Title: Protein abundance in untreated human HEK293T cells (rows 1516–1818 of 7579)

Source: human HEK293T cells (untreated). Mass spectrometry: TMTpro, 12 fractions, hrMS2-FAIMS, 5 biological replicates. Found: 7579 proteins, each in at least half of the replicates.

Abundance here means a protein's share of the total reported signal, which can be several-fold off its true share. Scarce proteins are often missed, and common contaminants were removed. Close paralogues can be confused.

PIP4K2C: 160 ppm; LIMS1: 160 ppm; GGA3: 160 ppm; CPVL: 160 ppm; NCOR2: 160 ppm; PSMB5: 160 ppm; SHMT1: 160 ppm; LONP1: 160 ppm; MAP2K2: 160 ppm; GPHN: 160 ppm; CLIC1: 160 ppm; FKBP15: 160 ppm; POTEI: 160 ppm; ZRANB2: 160 ppm; GTF3C5: 160 ppm; DAG1: 160 ppm; ZGPAT: 160 ppm; PNISR: 160 ppm; ADSL: 160 ppm.
GABPA: 160 ppm; DNAJC9: 160 ppm; MYO1B: 160 ppm; WDR82: 160 ppm; CORO1C: 160 ppm; NUP107: 160 ppm; EXOC1: 160 ppm; NHERF1: 160 ppm; USP15: 160 ppm; RFC5: 160 ppm; WDR36: 160 ppm; CCNB1: 160 ppm; BCAT1: 160 ppm; NUP155: 160 ppm; INA: 160 ppm; CBX3: 160 ppm; LASP1: 160 ppm; H1-10: 160 ppm; BAZ2A: 160 ppm.
CWF19L2: 160 ppm; TBC1D13: 160 ppm; UBE2NL: 160 ppm; TFG: 160 ppm; FRMD4A: 160 ppm; XRCC4: 160 ppm; EML4: 160 ppm; CERT1: 160 ppm; STOML2: 160 ppm; KNOP1: 160 ppm; NOL10: 160 ppm; DDX54: 160 ppm; HOOK3: 160 ppm; RAD21: 160 ppm; NUP188: 160 ppm; CROCC: 160 ppm; MYO1D: 160 ppm; ARHGAP21: 160 ppm; MPP1: 160 ppm.
NOMO2: 160 ppm; SCML2: 160 ppm; XRN1: 160 ppm; ERBIN: 160 ppm; ESS2: 160 ppm; DPYSL2: 160 ppm; EXOSC2: 160 ppm; TERF2IP: 150 ppm; SRM: 150 ppm; NUDT21: 150 ppm; PGP: 150 ppm; SLTM: 150 ppm; SCYL1: 150 ppm; RBM39: 150 ppm; XPO5: 150 ppm; CHD3: 150 ppm; RPS28: 150 ppm; TP53: 150 ppm; TBL3: 150 ppm.
QKI: 150 ppm; PI4KA: 150 ppm; TNPO1: 150 ppm; MYL12B: 150 ppm; PATL1: 150 ppm; TRMT10C: 150 ppm; VPS45: 150 ppm; POGZ: 150 ppm; KIF14: 150 ppm; BAZ1A: 150 ppm; COPG2: 150 ppm; ERP44: 150 ppm; SMARCAD1: 150 ppm; CYRIB: 150 ppm; IVD: 150 ppm; FAH: 150 ppm; DACH1: 150 ppm; SLC25A3: 150 ppm; PARD3: 150 ppm.
PWP2: 150 ppm; CPSF3: 150 ppm; RRP7A: 150 ppm; NNT: 150 ppm; LAS1L: 150 ppm; NCAPD3: 150 ppm; KIAA1671: 150 ppm; NELFE: 150 ppm; SETD1A: 150 ppm; TAF15: 150 ppm; ARPC1A: 150 ppm; PKN2: 150 ppm; ISY1: 150 ppm; NOC4L: 150 ppm; RNPS1: 150 ppm; MPHOSPH8: 150 ppm; NIF3L1: 150 ppm; HMCES: 150 ppm; LAMC1: 150 ppm.
MED17: 150 ppm; PPP2R5D: 150 ppm; CDK2: 150 ppm; PAPSS1: 150 ppm; PRPF3: 150 ppm; TCEAL4: 150 ppm; RPS6KA3: 150 ppm; TSFM: 150 ppm; DIAPH3: 150 ppm; ORC6: 150 ppm; PPM1B: 150 ppm; SYMPK: 150 ppm; RPS6KA1: 150 ppm; UQCRFS1: 150 ppm; CSTF1: 150 ppm; SMARCE1: 150 ppm; THOC5: 150 ppm; KIAA1143: 150 ppm; DENR: 150 ppm.
PGM2: 150 ppm; SKP1: 150 ppm; KIF7: 150 ppm; ZNF598: 150 ppm; ME2: 150 ppm; FKBP5: 150 ppm; UPF2: 150 ppm; LAMTOR3: 150 ppm; CNOT3: 150 ppm; NIBAN2: 150 ppm; UBA3: 150 ppm; SUB1: 150 ppm; SLC25A5: 150 ppm; CTBP2: 150 ppm; EPPK1: 150 ppm; USP39: 150 ppm; MORC3: 150 ppm; PPP4R3A: 150 ppm; ZNF622: 150 ppm.
SCRIB: 150 ppm; PPP1R8: 150 ppm; MAT2B: 150 ppm; LRWD1: 150 ppm; RIF1: 150 ppm; SIPA1L1: 150 ppm; LSG1: 150 ppm; NAPA: 150 ppm; DDOST: 150 ppm; ACACA: 150 ppm; CPOX: 150 ppm; SPR: 150 ppm; PIK3C2A: 150 ppm; WDFY1: 150 ppm; GTSE1: 150 ppm; AP1G1: 150 ppm; GATAD2B: 150 ppm; DDX24: 150 ppm; LIMD1: 150 ppm.
CRNKL1: 150 ppm; USP24: 150 ppm; ITGB1: 150 ppm; MTDH: 150 ppm; ITSN2: 150 ppm; IPO4: 150 ppm; DHX36: 150 ppm; HIP1: 150 ppm; KMT2D: 150 ppm; EMG1: 150 ppm; CUL5: 150 ppm; TUBB: 150 ppm; ARFGAP3: 140 ppm; NDE1: 140 ppm; MRPS15: 140 ppm; SNTB2: 140 ppm; UGGT1: 140 ppm; QSER1: 140 ppm; PAK2: 140 ppm.
GTF2E1: 140 ppm; CSNK2A1: 140 ppm; SPECC1: 140 ppm; RPL22: 140 ppm; CCDC88A: 140 ppm; ELP2: 140 ppm; KIF23: 140 ppm; NUDCD1: 140 ppm; TRIP12: 140 ppm; PRPF4: 140 ppm; MAD1L1: 140 ppm; LSM14B: 140 ppm; PSMD6: 140 ppm; DYNC1I2: 140 ppm; URB2: 140 ppm; RBM15B: 140 ppm; PELP1: 140 ppm; VIRMA: 140 ppm; PDLIM7: 140 ppm.
SRSF6: 140 ppm; CBX1: 140 ppm; PPP4R3B: 140 ppm; UTP4: 140 ppm; DPP3: 140 ppm; TOPAZ1: 140 ppm; HEATR3: 140 ppm; UBN2: 140 ppm; SEC23IP: 140 ppm; EHMT1: 140 ppm; OCIAD1: 140 ppm; MYO18A: 140 ppm; RNF214: 140 ppm; UTP18: 140 ppm; NOP16: 140 ppm; UFD1: 140 ppm; BOD1: 140 ppm; CDC40: 140 ppm; PPP1R13B: 140 ppm.
PLD3: 140 ppm; SMC5: 140 ppm; METTL3: 140 ppm; USP1: 140 ppm; NEDD1: 140 ppm; SORD: 140 ppm; HEXB: 140 ppm; IDH3B: 140 ppm; BAIAP2: 140 ppm; PSMB4: 140 ppm; SNAP29: 140 ppm; STK3: 140 ppm; TSNAX: 140 ppm; BIRC6: 140 ppm; IFT27: 140 ppm; SPAG5: 140 ppm; MRI1: 140 ppm; SNX12: 140 ppm; POLR1A: 140 ppm.
CLPX: 140 ppm; GPATCH8: 140 ppm; PFKL: 140 ppm; MAP2K3: 140 ppm; PRC1: 140 ppm; FAM98A: 140 ppm; CHEK1: 140 ppm; OFD1: 140 ppm; TASOR2: 140 ppm; NRDC: 140 ppm; ARHGDIA: 140 ppm; CEP250: 140 ppm; EIF3F: 140 ppm; SKIC3: 140 ppm; NAA25: 140 ppm; AK3: 140 ppm; TBC1D9B: 140 ppm; EDRF1: 140 ppm; LRCH3: 140 ppm.
NMD3: 130 ppm; USP19: 130 ppm; ATAD1: 130 ppm; HP1BP3: 130 ppm; GCC1: 130 ppm; LARS2: 130 ppm; BCAP31: 130 ppm; DICER1: 130 ppm; MKLN1: 130 ppm; GPD2: 130 ppm; NIP7: 130 ppm; GNAI2: 130 ppm; MICAL3: 130 ppm; MFAP1: 130 ppm; OGFOD1: 130 ppm; SNX1: 130 ppm; ANK2: 130 ppm; MRPS22: 130 ppm; MAPK1: 130 ppm.
CDCA5: 130 ppm; APEX1: 130 ppm; CIZ1: 130 ppm; UBE2S: 130 ppm; SETD3: 130 ppm; MPDZ: 130 ppm; CCDC9: 130 ppm; GOLPH3L: 130 ppm; GBA1: 130 ppm; NDUFS3: 130 ppm; RRP15: 130 ppm; AP1B1: 130 ppm; DAZAP1: 130 ppm; NPC1: 130 ppm; UBR7: 130 ppm; MED1: 130 ppm; PPWD1: 130 ppm; TLK2: 130 ppm.